# MAP4 (Microtubule-associated protein) in Canis lupus [A0A5F4BSG0]

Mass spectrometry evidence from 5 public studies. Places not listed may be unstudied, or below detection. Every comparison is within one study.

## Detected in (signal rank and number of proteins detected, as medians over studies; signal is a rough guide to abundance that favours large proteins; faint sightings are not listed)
- endothelial colony-forming cells  #270 of 7200 (1 study)
- SI-6 cells (Canis lupus familiaris with Influenza A virus)  #300 of 1300 (1 study)
- MDCK cells (Canis lupus familiaris with Influenza A virus)  #300 of 1300 (1 study)
- mammary tumor  #490 of 2000 (1 study)

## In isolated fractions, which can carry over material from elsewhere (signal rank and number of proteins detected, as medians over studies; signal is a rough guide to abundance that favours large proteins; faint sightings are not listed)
- adipose-derived mesenchymal stem cells, culture medium  #110 of 580 (2 studies, 78 to 140)